Equus caballus H2AC16 (Histone H2A) [A0A9L0SWN0]

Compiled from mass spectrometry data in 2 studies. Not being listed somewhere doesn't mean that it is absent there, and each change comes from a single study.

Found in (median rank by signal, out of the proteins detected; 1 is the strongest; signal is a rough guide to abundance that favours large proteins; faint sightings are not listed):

dental pulp: rank 74 of 880 (1 study)
left atrium: rank 1100 of 3100 (1 study)
right atrium: rank 1200 of 3000 (1 study)
left ventricle: rank 1200 of 2700 (1 study)